# Rhodotorula toruloides RHTO_07434, HAM1-like N-terminal domain-containing protein [M7WRA8]

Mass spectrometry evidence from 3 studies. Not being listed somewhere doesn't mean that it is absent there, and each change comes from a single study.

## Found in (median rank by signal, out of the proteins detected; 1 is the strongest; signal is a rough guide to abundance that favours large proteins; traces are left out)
  cultured cells: #1300 of 2800 (3 studies, 1300 to 1600)

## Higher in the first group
  Rhodotorula toruloides cells grown on xylose in batch bioreactors | 120 h stationary phase vs 48 h exponential phase | 9.8× (n=3)
  Rhodotorula toruloides cells grown on xylose in batch bioreactors | 168 h late stationary phase vs 48 h exponential phase | 13× (n=3)